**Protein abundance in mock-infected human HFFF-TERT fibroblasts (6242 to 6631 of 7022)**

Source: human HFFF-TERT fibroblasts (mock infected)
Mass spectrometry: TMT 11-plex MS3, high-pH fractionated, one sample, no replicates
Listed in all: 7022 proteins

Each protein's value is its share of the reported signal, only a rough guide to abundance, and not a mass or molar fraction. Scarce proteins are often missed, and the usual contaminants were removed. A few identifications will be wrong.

Gene name,Amount (ppm)
TAMM41,12
L1RE1,12
EURL,12
RPL22L1,12
FAM118A,12
ZNF217,12
IFIT2,12
IRX5,12
EPB41L1,12
TAF12,12
GAS7,12
PEG10,12
TULP3,12
TTF1,12
KLHDC2,12
STARD3,12
FAM110B,12
TEFM,12
RUNX3,12
NCOA1,12
FOSB,12
HAUS5,12
ZNF639,12
REV3L,12
XIRP1,12
FNIP1,12
MSL1,12
CYP2U1,12
MAX,12
ETAA1,12
SLC5A3,12
PDCD2L,12
SPATA2,12
GXYLT1,12
NRDE2,12
GALNT4,12
DHX35,12
TSPYL4,12
ADM,12
PATJ,12
PDZD11,12
HMGXB4,12
CBX6,12
RASSF3,12
MTMR14,12
ZBTB10,12
PUS3,12
FAM117B,12
SEC11C,12
ZDBF2,12
EAF1,12
KLF4,12
ARAP3,12
VPS13B,12
DCBLD2,12
ZDHHC17,12
GNPTG,12
ITPKB,12
NEURL4,12
ATPAF1,12
PDXP,12
DUSP14,12
BLOC1S1,11
UQCRQ,11
CD274,11
SNX19,11
KAT14,11
POMT2,11
BLTP2,11
NFX1,11
AGGF1,11
COP1,11
SLC9A6,11
TRABD,11
TADA2A,11
PPCDC,11
LHPP,11
ATP8B1,11
MAGI3,11
URB2,11
MAP3K6,11
TXN2,11
AGPAT5,11
KDM6A,11
ANK2,11
DCP2,11
NOMO1,11
AFF3,11
SH3BP5L,11
ZBED1,11
PTPN2,11
PLSCR3,11
NUP43,11
ZYG11B,11
RBM4B,11
DVL1,11
GTF2A2,11
PPP1R37,11
KIF3C,11
LIMK2,11
SHROOM1,11
RHOBTB3,11
ABHD6,11
KCTD20,11
CYTH2,11
CLK3,11
BRIP1,11
TOMM7,11
PPAT,11
FGGY,11
TRAK1,11
AMPD3,11
GBP2,11
HLA-F,11
POGK,11
TTC39B,11
DSTYK,11
CCDC127,11
HACE1,11
SURF4,11
SENP2,11
ZNF268,11
SCO2,11
NUDT16L1,11
RABL2B,11
WWP1,11
FOXP4,11
VPS54,11
ACOT11,11
NABP2,11
RHBDF2,11
PITPNC1,11
NEK3,11
RFXANK,11
PNPO,11
NOA1,11
DNAJC30,11
CLP1,11
UNKL,11
MSX2,11
MPDU1,11
BORCS7,11
ARL8A,11
TYW3,11
AMOT,11
TSPO,11
PSMG3,11
TSPAN4,11
PIK3CB,11
SLC29A1,11
ZBTB40,11
UBE2S,11
MBIP,11
FAM89A,11
DAD1,10
RNF7,10
ANKS3,10
GGT7,10
CP,10
RPP21,10
RIC1,10
MEIS1,10
WARS2,10
NFASC,10
UBN1,10
RIN3,10
DDX60L,10
L2HGDH,10
TGFBR2,10
ACTBL2,10
SV2A,10
AK6,10
AKIRIN1,10
SYPL2,10
TCF3,10
ZNF827,10
SAT2,10
LRRC15,10
RSPRY1,10
MAGED4,10
USP1,10
NEK4,10
YAE1,10
TERF1,10
FAM8A1,10
PTAR1,10
METAP1D,10
TIPIN,10
TSPAN9,10
DMAC2,10
LIN37,10
ERICH1,10
EIF3C,10
MAPK12,10
AMPH,10
S100PBP,10
ANKIB1,10
MPC2,10
PPP1R13B,10
ZBTB2,10
SH3GL2,10
POLR3F,10
PHLDA1,10
ZNF706,10
STYX,10
BMAL1,10
CLEC11A,10
GLT8D2,10
PIP4P1,9.9
METTL9,9.9
GEMIN8,9.9
TMEM33,9.9
ELMO1,9.9
ABRAXAS1,9.9
TYK2,9.9
PRKRIP1,9.9
TONSL,9.8
SCAPER,9.8
FAM83G,9.8
LTBP2,9.8
NGDN,9.8
INO80,9.7
RNF216,9.7
KDM4B,9.7
SLC39A13,9.7
CACNA1C,9.7
DNASE2,9.7
TEPSIN,9.7
ATP6AP2,9.7
PLD2,9.6
ATXN7,9.6
ACVR1,9.6
C1D,9.6
HECW1,9.6
PLXNA2,9.6
CDKN2AIPNL,9.6
NARF,9.6
ZNF503,9.6
GON4L,9.6
SGMS1,9.6
SLC20A1,9.6
ZNF593,9.5
MFSD4B,9.5
SYNGR1,9.5
GINS2,9.5
RBM38,9.5
TBC1D12,9.5
TUBG1,9.5
SRPX,9.5
PPL,9.5
C3orf38,9.4
DAZAP2,9.4
CENPN,9.4
NDUFAF5,9.4
SUCO,9.4
PTRH1,9.4
RAB3IL1,9.4
IBA57,9.4
SNX13,9.4
MAP6,9.4
ECD,9.4
TMEM106A,9.3
ZNG1C,9.3
GAS2L1,9.3
TIMELESS,9.3
WFDC1,9.3
SRF,9.3
PEX13,9.3
ST3GAL1,9.3
NTAQ1,9.3
RHBDF1,9.2
COA1,9.2
WDR45B,9.2
KDM1B,9.2
BRWD1,9.2
POMT1,9.1
CENPQ,9.1
KHNYN,9.1
CTSO,9.1
THNSL1,9.1
MTNAP1,9
IFT43,9
BCL7A,9
HERPUD1,9
DHX32,9
FAM193A,9
SEMA5A,9
COPS9,9
NAA38,8.9
UBE2E1,8.9
SCYL3,8.9
PIMREG,8.9
DDX59,8.9
PPP1R15A,8.9
LRP6,8.9
TTC31,8.9
WDFY2,8.9
PGS1,8.9
TMCC1,8.9
C2CD3,8.8
YRDC,8.8
REXO1,8.7
GATAD1,8.7
B4GAT1,8.7
TMEM185B,8.7
PTBP2,8.7
AKIRIN2,8.7
RGL1,8.7
GET1,8.7
MPP2,8.7
CHST12,8.7
TRIM46,8.6
CD320,8.6
WDR35,8.6
JAK2,8.6
ANAPC16,8.6
VPS72,8.6
DHDDS,8.6
ANAPC4,8.6
EIF2AK3,8.6
RTKN,8.6
POLK,8.6
PDE4B,8.5
JADE1,8.5
CTDSP1,8.5
TPRN,8.5
REEP2,8.5
BNIP3,8.5
DGKE,8.5
PRICKLE1,8.5
GAA,8.5
MEX3D,8.5
IL17RA,8.5
WDR73,8.4
ZFYVE26,8.4
PSMC3IP,8.4
BCOR,8.4
MSANTD4,8.3
TDG,8.3
QPCTL,8.3
SCLT1,8.3
RPP25L,8.3
EPC1,8.3
CSNK1G1,8.3
YIPF6,8.3
LAMA1,8.3
SNX16,8.3
ATF6,8.2
B3GNT9,8.2
CEBPD,8.2
CHCHD5,8.2
PMS1,8.2
CILK1,8.2
ZC3H3,8.2
MUL1,8.2
RNF34,8.2
PRPF40B,8.2
LGALS3BP,8.1
KCTD13,8.1
VGLL3,8.1
KLF12,8.1
OSGEPL1,8.1
LOXL1,8.1
CDCA3,8.1
ARRB2,8.1
RCHY1,8.1
TANGO2,8.1
DCN,8.1
PINK1,8.1
TMLHE,8
CDKN1A,8
CCNDBP1,8
TRIM37,8
BCAS4,8
LYSMD3,8
MAD2L1BP,8
DIXDC1,8
SIKE1,8
STC1,7.9
RNF149,7.9
NFYC,7.9
GTF2H4,7.9
SERGEF,7.9
RRAD,7.9
RAB29,7.9
FOXO1,7.9
AGPAT1,7.8
GTF2H5,7.8
DENND5A,7.8
ALG12,7.8